# Arabidopsis thaliana At3g05070 (At3g05070)

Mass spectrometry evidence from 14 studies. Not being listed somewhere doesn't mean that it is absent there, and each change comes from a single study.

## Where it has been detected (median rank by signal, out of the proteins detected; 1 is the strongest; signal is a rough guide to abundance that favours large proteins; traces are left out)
* mature pollen	rank 1300 of 3700 (1 study)
* seedling	rank 3000 of 5800 (5 studies, 1700 to 3800)
* root	rank 3800 of 7800 (2 studies, 3700 to 3900)
* whole plant	rank 5800 of 10000 (1 study)

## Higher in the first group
* rosette leaves of Arabidopsis thaliana Col-0 plants; combined high light and chilling stress (72 h) vs control conditions, in Col-0: 1.8× (n=3)
* seeds of Arabidopsis thaliana accession Cvi-0; imbibed (48 h) vs after-ripened seeds, monosomal fraction: 2.6× (n=3)

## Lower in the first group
* leaves of mature rosette of Arabidopsis thaliana; ciaf1-1 mutant vs wild type Col-0: 1.3× (n=2)
* Arabidopsis thaliana plants; nitrogen starvation vs control with nitrogen, in atg8 nine-gene mutant: 1.6× (n=4)

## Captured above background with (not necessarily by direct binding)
* anti-GFP pull-downs from total extracts of 10-day-old Arabidopsis thaliana seedlings; ACINUS-VENUS-TurboID pull-down vs YFP-TurboID control pull-down: quantified only in ACINUS bait (n=3)
* anti-GFP pull-downs from nucleus-enriched extracts of 10-day-old Arabidopsis thaliana seedlings; ACINUS-VENUS-TurboID pull-down vs YFP-TurboID control pull-down: quantified only in ACINUS bait (n=3)
* shoots of 3-week-old Arabidopsis thaliana seedlings; 5PCP-InsP5 bead pull-down vs control beads: quantified only in InsP7 analog beads (n=2)